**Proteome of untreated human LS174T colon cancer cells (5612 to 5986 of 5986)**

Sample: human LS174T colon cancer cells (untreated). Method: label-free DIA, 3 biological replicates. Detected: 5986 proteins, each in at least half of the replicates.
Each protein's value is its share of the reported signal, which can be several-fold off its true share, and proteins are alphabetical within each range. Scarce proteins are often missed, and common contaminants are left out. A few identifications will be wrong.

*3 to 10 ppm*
• ABL1 (Tyrosine-protein kinase ABL1)
• ABLIM2 (Actin-binding LIM protein 2)
• ACAD10 (Acyl-CoA dehydrogenase family member 10)
• ACY3 (N-acyl-aromatic-L-amino acid amidohydrolase (carboxylate-forming))
• ADAM17 (Disintegrin and metalloproteinase domain-containing protein 17)
• ANKRD13A (Ankyrin repeat domain-containing protein 13A)
• ANKRD52 (Serine/threonine-protein phosphatase 6 regulatory ankyrin repeat subunit C)
• AP4M1 (AP-4 complex subunit mu-1)
• APC (Adenomatous polyposis coli protein)
• APTX (Aprataxin)
• ARHGEF11 (Rho guanine nucleotide exchange factor 11)
• ARHGEF18 (Rho guanine nucleotide exchange factor 18)
• ARHGEF39 (Rho guanine nucleotide exchange factor 39)
• ARL13B (ADP-ribosylation factor-like protein 13B)
• ARL5A (ADP-ribosylation factor-like protein 5A)
• ATF6 (Cyclic AMP-dependent transcription factor ATF-6 alpha)
• ATP2C2 (Calcium-transporting ATPase type 2C member 2)
• B3GALT6 (Beta-1,3-galactosyltransferase 6)
• BEND3 (BEN domain-containing protein 3)
• BIRC2 (Baculoviral IAP repeat-containing protein 2)
• C19orf47 (Uncharacterized protein C19orf47)
• C1orf52 (UPF0690 protein C1orf52)
• CAP2 (Adenylyl cyclase-associated protein 2)
• CARD10 (Caspase recruitment domain-containing protein 10)
• CARNMT1 (Carnosine N-methyltransferase)
• CASC3 (Protein CASC3)
• CC2D1B (Coiled-coil and C2 domain-containing protein 1B)
• CCDC186 (Coiled-coil domain-containing protein 186)
• CCDC90B (Coiled-coil domain-containing protein 90B, mitochondrial)
• CCNDBP1 (Cyclin-D1-binding protein 1)
• CDK5RAP2 (CDK5 regulatory subunit-associated protein 2)
• CFI (Complement factor I)
• CHD7 (Chromodomain-helicase-DNA-binding protein 7)
• CIAO2B (Cytosolic iron-sulfur assembly component 2B)
• CISD3 (CDGSH iron-sulfur domain-containing protein 3, mitochondrial)
• CLN5 (Bis(monoacylglycero)phosphate synthase CLN5)
• COX18 (Cytochrome c oxidase assembly protein COX18, mitochondrial)
• CREBBP (CREB-binding protein)
• CRELD1 (Protein disulfide isomerase CRELD1)
• CRYZL1 (Quinone oxidoreductase-like protein 1)
• CXXC1 (CXXC-type zinc finger protein 1)
• CYSTM1 (Cysteine-rich and transmembrane domain-containing protein 1)
• D2HGDH (D-2-hydroxyglutarate dehydrogenase, mitochondrial)
• DHX34 (Probable ATP-dependent RNA helicase DHX34)
• DMAC2L (ATP synthase subunit s, mitochondrial)
• DOCK9 (Dedicator of cytokinesis protein 9)
• DOLPP1 (Dolichyldiphosphatase 1)
• DYRK1A (Dual specificity tyrosine-phosphorylation-regulated kinase 1A)
• EDEM3 (ER degradation-enhancing alpha-mannosidase-like protein 3)
• EHBP1L1 (EH domain-binding protein 1-like protein 1)
• EIF4EBP1 (Eukaryotic translation initiation factor 4E-binding protein 1)
• ELF2 (ETS-related transcription factor Elf-2)
• ENSEMBL:ENSBTAP00000013050
• EPS15L1 (Epidermal growth factor receptor substrate 15-like 1)
• ERCC6 (DNA excision repair protein ERCC-6)
• ERN2 (Serine/threonine-protein kinase/endoribonuclease IRE2)
• ETV6 (Transcription factor ETV6)
• EXO1 (Exonuclease 1)
• EXOC6B (Exocyst complex component 6B)
• FAM221A (Protein FAM221A)
• FAM234A (Protein FAM234A)
• FARP2 (FERM, ARHGEF and pleckstrin domain-containing protein 2)
• FBP1 (Fructose-1,6-bisphosphatase 1)
• FBXO3 (F-box only protein 3)
• FHIP1B (FHF complex subunit HOOK-interacting protein 1B)
• FIBP (Acidic fibroblast growth factor intracellular-binding protein)
• FIGNL1 (Fidgetin-like protein 1)
• FOXRED2 (FAD-dependent oxidoreductase domain-containing protein 2)
• FSIP2 (Fibrous sheath-interacting protein 2)
• FZD6 (Frizzled-6)
• GABPB1 (GA-binding protein subunit beta-1)
• GALNT4 (Polypeptide N-acetylgalactosaminyltransferase 4)
• GAN (Gigaxonin)
• GET4 (Golgi to ER traffic protein 4 homolog)
• GGNBP2 (Gametogenetin-binding protein 2)
• GINM1 (Glycoprotein integral membrane protein 1)
• GOSR2 (Golgi SNAP receptor complex member 2)
• GPAM (Glycerol-3-phosphate acyltransferase 1, mitochondrial)
• GPR108 (Protein GPR108)
• GRAMD4 (GRAM domain-containing protein 4)
• GSE1 (Genetic suppressor element 1)
• GTF3A (Transcription factor IIIA)
• GTPBP8 (GTP-binding protein 8)
• GXYLT1 (Glucoside xylosyltransferase 1)
• HAUS3 (HAUS augmin-like complex subunit 3)
• HAUS4 (HAUS augmin-like complex subunit 4)
• HAUS8 (HAUS augmin-like complex subunit 8)
• HELZ (Probable helicase with zinc finger domain)
• HERC2 (E3 ubiquitin-protein ligase HERC2)
• HOOK3 (Protein Hook homolog 3)
• IL32 (Interleukin-32)
• INO80 (Chromatin-remodeling ATPase INO80)
• IQSEC1 (IQ motif and SEC7 domain-containing protein 1)
• IRF6 (Interferon regulatory factor 6)
• ISG20L2 (Interferon-stimulated 20 kDa exonuclease-like 2)
• IVNS1ABP (Influenza virus NS1A-binding protein)
• JMY (Junction-mediating and -regulatory protein)
• JRKL (Jerky protein homolog-like)
• KANSL1 (KAT8 regulatory NSL complex subunit 1)
• KCNQ1 (Potassium voltage-gated channel subfamily KQT member 1)
• KCTD5 (BTB/POZ domain-containing protein KCTD5)
• KCTD9 (BTB/POZ domain-containing protein KCTD9)
• KDM4A (Lysine-specific demethylase 4A)
• KHDC4 (KH homology domain-containing protein 4)
• KIFAP3 (Kinesin-associated protein 3)
• KLHL11 (Kelch-like protein 11)
• KMT2A (Histone-lysine N-methyltransferase 2A)
• KTI12 (Protein KTI12 homolog)
• LCMT2 (tRNA wybutosine-synthesizing protein 4)
• LETMD1 (LETM1 domain-containing protein 1)
• LRCH3 (DISP complex protein LRCH3)
• LSM12 (Protein LSM12)
• LZTR1 (Leucine-zipper-like transcriptional regulator 1)
• LZTS2 (Leucine zipper putative tumor suppressor 2)
• MAFF (Transcription factor MafF)
• MAGED1 (Melanoma-associated antigen D1)
• MAN2A2 (Alpha-mannosidase 2x)
• MAPK12 (Mitogen-activated protein kinase 12)
• MCF2L (Guanine nucleotide exchange factor DBS)
• MCRS1 (Microspherule protein 1)
• MCUR1 (Mitochondrial calcium uniporter regulator 1)
• MELK (Maternal embryonic leucine zipper kinase)
• METTL5 (rRNA N(6)-adenosine-methyltransferase METTL5)
• MFAP3 (Microfibril-associated glycoprotein 3)
• MICAL2 ([F-actin]-monooxygenase MICAL2)
• MIGA1 (Mitoguardin 1)
• MKRN2 (E3 ubiquitin-protein ligase makorin-2)
• MLX (Max-like protein X)
• MMAA (Methylmalonic aciduria type A protein, mitochondrial)
• MPP7 (MAGUK p55 subfamily member 7)
• MSRA (Mitochondrial peptide methionine sulfoxide reductase)
• MTFMT (Methionyl-tRNA formyltransferase, mitochondrial)
• MTSS2 (Protein MTSS 2)
• MYRIP (Rab effector MyRIP)
• NAT1 (Arylamine N-acetyltransferase 1)
• NCKIPSD (NCK-interacting protein with SH3 domain)
• NCOR2 (Nuclear receptor corepressor 2)
• NEIL2 (Endonuclease 8-like 2)
• NOL4L (Nucleolar protein 4-like)
• NR2C1 (Nuclear receptor subfamily 2 group C member 1)
• NSD1 (Histone-lysine N-methyltransferase, H3 lysine-36 specific)
• P2RX4 (P2X purinoceptor 4)
• P3H3 (Prolyl 3-hydroxylase 3)
• PACS2 (Phosphofurin acidic cluster sorting protein 2)
• PARP10 (Protein mono-ADP-ribosyltransferase PARP10)
• PARP12 (Protein mono-ADP-ribosyltransferase PARP12)
• PASK (PAS domain-containing serine/threonine-protein kinase)
• PCBP4 (Poly(rC)-binding protein 4)
• PCTP (Phosphatidylcholine transfer protein)
• PDE4DIP (Myomegalin)
• PDZD11 (PDZ domain-containing protein 11)
• PDZD8 (PDZ domain-containing protein 8)
• PEX13 (Peroxisomal membrane protein PEX13)
• PEX7 (Peroxisomal targeting signal 2 receptor)
• PFN2 (Profilin-2)
• PI4K2B (Phosphatidylinositol 4-kinase type 2-beta)
• PI4KB (Phosphatidylinositol 4-kinase beta)
• PIGX (GPI alpha-1,4-mannosyltransferase I, stabilizing subunit)
• PIP4K2A (Phosphatidylinositol 5-phosphate 4-kinase type-2 alpha)
• PLA2G15 (Lysosomal phospholipase A and acyltransferase)
• POU2F1 (POU domain, class 2, transcription factor 1)
• PPP1R12C (Protein phosphatase 1 regulatory subunit 12C)
• PPTC7 (Protein phosphatase PTC7 homolog)
• PRDM16 (Histone-lysine N-methyltransferase PRDM16)
• PRKAB2 (5'-AMP-activated protein kinase subunit beta-2)
• PTCD2 (Pentatricopeptide repeat-containing protein 2, mitochondrial)
• PUS10 (tRNA pseudouridine synthase Pus10)
• PUS7L (Pseudouridylate synthase PUS7L)
• PWWP3A (PWWP domain-containing DNA repair factor 3A)
• PYGL (Glycogen phosphorylase, liver form)
• R3HDM1 (R3H domain-containing protein 1)
• RAB11FIP5 (Rab11 family-interacting protein 5)
• RAB30 (Ras-related protein Rab-30)
• RAB3IP (Rab-3A-interacting protein)
• RAI1 (Retinoic acid-induced protein 1)
• RGS12 (Regulator of G-protein signaling 12)
• RHOB (Rho-related GTP-binding protein RhoB)
• RIPOR1 (Rho family-interacting cell polarization regulator 1)
• RNF14 (E3 ubiquitin-protein ligase RNF14)
• RNF34 (E3 ubiquitin-protein ligase RNF34)
• RNF4 (E3 ubiquitin-protein ligase RNF4)
• RPAP2 (Putative RNA polymerase II subunit B1 CTD phosphatase RPAP2)
• RRN3 (RNA polymerase I-specific transcription initiation factor RRN3)
• SCRN3 (Secernin-3)
• SEMA4C (Semaphorin-4C)
• SENP2 (Sentrin-specific protease 2)
• SERGEF (Secretion-regulating guanine nucleotide exchange factor)
• SESN2 (Sestrin-2)
• SETDB1 (Histone-lysine N-methyltransferase SETDB1)
• SEZ6L2 (Seizure 6-like protein 2)
• SH2D3A (SH2 domain-containing protein 3A)
• SH3YL1 (SH3 domain-containing YSC84-like protein 1)
• SHB (SH2 domain-containing adapter protein B)
• SIN3B (Paired amphipathic helix protein Sin3b)
• SKA1 (SKA complex subunit 1)
• SLC16A10 (Monocarboxylate transporter 10)
• SLC25A32 (Solute carrier family 25 member 32)
• SLC7A6 (Y+L amino acid transporter 2)
• SMARCAL1 (SWI/SNF-related matrix-associated actin-dependent regulator of chromatin subfamily A-like protein 1)
• SMG5 (Nonsense-mediated mRNA decay factor SMG5)
• SMG9 (Nonsense-mediated mRNA decay factor SMG9)
• SNX15 (Sorting nexin-15)
• SPC25 (Kinetochore protein Spc25)
• SREBF1 (Sterol regulatory element-binding protein 1)
• SRGAP2 (SLIT-ROBO Rho GTPase-activating protein 2)
• TADA1 (Transcriptional adapter 1)
• TAF1 (Transcription initiation factor TFIID subunit 1)
• TEPSIN (AP-4 complex accessory subunit Tepsin)
• TFAP4 (Transcription factor AP-4)
• THAP11 (THAP domain-containing protein 11)
• TLCD3A (TLC domain-containing protein 3A)
• TMEM177 (Transmembrane protein 177)
• TMLHE (Trimethyllysine dioxygenase, mitochondrial)
• TMPPE (Transmembrane protein with metallophosphoesterase domain)
• TPGS1 (Tubulin polyglutamylase complex subunit 1)
• TRAPPC6B (Trafficking protein particle complex subunit 6B)
• TRERF1 (Transcriptional-regulating factor 1)
• TRIM47 (E3 ubiquitin-protein ligase TRIM47)
• TSPAN4 (Tetraspanin-4)
• TTC17 (Tetratricopeptide repeat protein 17)
• TTF1 (Transcription termination factor 1)
• TTI2 (TELO2-interacting protein 2)
• TXNL4B (Thioredoxin-like protein 4B)
• USP30 (Ubiquitin carboxyl-terminal hydrolase 30)
• USP32 (Ubiquitin carboxyl-terminal hydrolase 32)
• USP4 (Ubiquitin carboxyl-terminal hydrolase 4)
• VPS8 (Vacuolar protein sorting-associated protein 8 homolog)
• VRK3 (Serine/threonine-protein kinase VRK3)
• WASF1 (Actin-binding protein WASF1)
• ZDHHC13 (Palmitoyltransferase ZDHHC13)
• ZNF106 (Zinc finger protein 106)
• ZNF280D (Zinc finger protein 280D)
• ZNF318 (Zinc finger protein 318)
• ZNF579 (Zinc finger protein 579)
• ZNF644 (Zinc finger protein 644)
• ZSWIM8 (Zinc finger SWIM domain-containing protein 8)
• ZYG11B (Protein zyg-11 homolog B)

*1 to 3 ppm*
• ABCC10 (ATP-binding cassette sub-family C member 10)
• ABHD14A (Protein ABHD14A)
• ABHD2 (Monoacylglycerol lipase ABHD2)
• AFAP1 (Actin filament-associated protein 1)
• AFMID (Kynurenine formamidase)
• ALAS1 (5-aminolevulinate synthase, non-specific, mitochondrial)
• ALKBH1 (Nucleic acid dioxygenase ALKBH1)
• AOX1 (Aldehyde oxidase)
• ARHGAP11A (Rho GTPase-activating protein 11A)
• ARHGEF10L (Rho guanine nucleotide exchange factor 10-like protein)
• ARSB (Arylsulfatase B)
• BARD1 (BRCA1-associated RING domain protein 1)
• BRWD1 (Bromodomain and WD repeat-containing protein 1)
• C18orf21 (UPF0711 protein C18orf21)
• C2orf76 (UPF0538 protein C2orf76)
• CAPN15 (Calpain-15)
• CCNT2 (Cyclin-T2)
• CDAN1 (Codanin-1)
• CFAP410 (Cilia- and flagella-associated protein 410)
• CNN3 (Calponin-3)
• CNNM2 (Metal transporter CNNM2)
• CNOT6 (CCR4-NOT transcription complex subunit 6)
• COQ8B (Atypical kinase COQ8B, mitochondrial)
• CRACD (Capping protein-inhibiting regulator of actin dynamics)
• CTDNEP1 (CTD nuclear envelope phosphatase 1)
• CTIF (CBP80/20-dependent translation initiation factor)
• CYHR1 (Cysteine and histidine-rich protein 1)
• DAB2IP (Disabled homolog 2-interacting protein)
• DHRSX (Polyprenol dehydrogenase)
• DOCK5 (Dedicator of cytokinesis protein 5)
• DOP1B (Protein DOP1B)
• DPH1 (2-(3-amino-3-carboxypropyl)histidine synthase subunit 1)
• DROSHA (Ribonuclease 3)
• DSN1 (Kinetochore-associated protein DSN1 homolog)
• DTL (Denticleless protein homolog)
• EEF1AKMT2 (EEF1A lysine methyltransferase 2)
• EOGT (EGF domain-specific O-linked N-acetylglucosamine transferase)
• FAM117B (Protein FAM117B)
• FAM83D (Protein FAM83D)
• FAS (Tumor necrosis factor receptor superfamily member 6)
• FBXO33 (F-box only protein 33)
• GCA (Grancalcin)
• GOLGA1 (Golgin subfamily A member 1)
• GTPBP3 (5-taurinomethyluridine-[tRNA] synthase subunit GTPB3, mitochondrial)
• HMGXB4 (HMG domain-containing protein 4)
• HPCAL1 (Hippocalcin-like protein 1)
• HSPG2 (Basement membrane-specific heparan sulfate proteoglycan core protein)
• HYCC1 (Hyccin)
• INPP5B (Type II inositol 1,4,5-trisphosphate 5-phosphatase)
• JPH1 (Junctophilin-1)
• ME3 (NADP-dependent malic enzyme, mitochondrial)
• MTCL1 (Microtubule cross-linking factor 1)
• MTRF1L (Peptide chain release factor 1-like, mitochondrial)
• MTX3 (Metaxin-3)
• MYO15B (Unconventional myosin-XVB)
• N4BP1 (NEDD4-binding protein 1)
• NFKBIL1 (NF-kappa-B inhibitor-like protein 1)
• NFX1 (Transcriptional repressor NF-X1)
• NGEF (Ephexin-1)
• NGLY1 (Peptide-N(4)-(N-acetyl-beta-glucosaminyl)asparagine amidase)
• NHLRC3 (NHL repeat-containing protein 3)
• NID1 (Nidogen-1)
• NMNAT3 (Nicotinamide/nicotinic acid mononucleotide adenylyltransferase 3)
• NOCT (Nocturnin)
• NT5C3B (7-methylguanosine phosphate-specific 5'-nucleotidase)
• NUS1 (Dehydrodolichyl diphosphate synthase complex subunit NUS1)
• OFD1 (Centriole and centriolar satellite protein OFD1)
• PDE3B (cGMP-inhibited 3',5'-cyclic phosphodiesterase 3B)
• PEDS1 (Plasmanylethanolamine desaturase 1)
• PIAS4 (E3 SUMO-protein ligase PIAS4)
• PIEZO1 (Piezo-type mechanosensitive ion channel component 1)
• PITPNC1 (Cytoplasmic phosphatidylinositol transfer protein 1)
• PLA2G6 (85/88 kDa calcium-independent phospholipase A2)
• PLCB4 (1-phosphatidylinositol 4,5-bisphosphate phosphodiesterase beta-4)
• PLEKHA7 (Pleckstrin homology domain-containing family A member 7)
• POGLUT2 (Protein O-glucosyltransferase 2)
• PRMT6 (Protein arginine N-methyltransferase 6)
• PSMG4 (Proteasome assembly chaperone 4)
• PTPRS (Receptor-type tyrosine-protein phosphatase S)
• PUSL1 (tRNA pseudouridine synthase-like 1)
• PXMP2 (Peroxisomal membrane protein 2)
• RAP1GAP2 (Rap1 GTPase-activating protein 2)
• RBCK1 (RanBP-type and C3HC4-type zinc finger-containing protein 1)
• RGL2 (Ral guanine nucleotide dissociation stimulator-like 2)
• RMI1 (RecQ-mediated genome instability protein 1)
• RNF170 (E3 ubiquitin-protein ligase RNF170)
• SARAF (Store-operated calcium entry-associated regulatory factor)
• SCAF1 (Splicing factor, arginine/serine-rich 19)
• SCAP (Sterol regulatory element-binding protein cleavage-activating protein)
• SDHAF2 (Succinate dehydrogenase assembly factor 2, mitochondrial)
• SEC22A (Vesicle-trafficking protein SEC22a)
• SESTD1 (SEC14 domain and spectrin repeat-containing protein 1)
• SH3D19 (SH3 domain-containing protein 19)
• SHROOM1 (Protein Shroom1)
• SIRT3 (NAD-dependent protein deacetylase sirtuin-3, mitochondrial)
• SLC25A33 (Solute carrier family 25 member 33)
• SLC30A5 (Proton-coupled zinc antiporter SLC30A5)
• SLC35A1 (CMP-sialic acid transporter)
• SLC5A1 (Sodium/glucose cotransporter 1)
• SMAD3 (Mothers against decapentaplegic homolog 3)
• SNRNP27 (U4/U6.U5 small nuclear ribonucleoprotein 27 kDa protein)
• SNX30 (Sorting nexin-30)
• SPATA20 (Spermatogenesis-associated protein 20)
• ST6GAL1 (Beta-galactoside alpha-2,6-sialyltransferase 1)
• STARD4 (StAR-related lipid transfer protein 4)
• STRN4 (Striatin-4)
• SUMF1 (Formylglycine-generating enzyme)
• SYBU (Syntabulin)
• TAF2 (Transcription initiation factor TFIID subunit 2)
• TAOK2 (Serine/threonine-protein kinase TAO2)
• TAPBPL (Tapasin-related protein)
• TEAD1 (Transcriptional enhancer factor TEF-1)
• TFDP1 (Transcription factor Dp-1)
• TMCO3 (Transmembrane and coiled-coil domain-containing protein 3)
• TMEM181 (Transmembrane protein 181)
• TNK1 (Non-receptor tyrosine-protein kinase TNK1)
• TOP3A (DNA topoisomerase 3-alpha)
• TP53BP2 (Apoptosis-stimulating of p53 protein 2)
• TRIM44 (Tripartite motif-containing protein 44)
• TRIM65 (E3 ubiquitin-protein ligase TRIM65)
• TRIT1 (tRNA dimethylallyltransferase)
• TRMT61B (tRNA (adenine(58)-N(1))-methyltransferase, mitochondrial)
• TSEN2 (tRNA-splicing endonuclease subunit Sen2)
• TSPYL1 (Testis-specific Y-encoded-like protein 1)
• TTC13 (Tetratricopeptide repeat protein 13)
• TTL (Tubulin--tyrosine ligase)
• TUBGCP5 (Gamma-tubulin complex component 5)
• USP12 (Ubiquitin carboxyl-terminal hydrolase 12)
• WDR91 (WD repeat-containing protein 91)
• ZCRB1 (Zinc finger CCHC-type and RNA-binding motif-containing protein 1)
• ZNF219 (Zinc finger protein 219)
• ZNF281 (Zinc finger protein 281)
• ZNF444 (Zinc finger protein 444)
• ZNF740 (Zinc finger protein 740)
• ZNF770 (Zinc finger protein 770)

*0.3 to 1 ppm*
• MGAT4B (Alpha-1,3-mannosyl-glycoprotein 4-beta-N-acetylglucosaminyltransferase B)
• RASEF (Ras and EF-hand domain-containing protein)
• ZNF316 (Zinc finger protein 316)